**Chlorocebus sabaeus FAHD1 (Fumarylacetoacetate hydrolase domain containing 1) [A0A0D9SBX2]**

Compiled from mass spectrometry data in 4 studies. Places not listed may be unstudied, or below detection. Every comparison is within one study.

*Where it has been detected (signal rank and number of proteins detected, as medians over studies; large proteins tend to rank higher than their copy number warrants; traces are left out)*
Vero E6 cells (Chlorocebus sabaeus with Severe acute respiratory syndrome coronavirus 2)	#900 of 4400 (3 studies, 520 to 2400)
COS-7 cells	#1800 of 7900 (1 study)
Vero E6 cells	#1500 of 5100 (2 studies, 520 to 2400)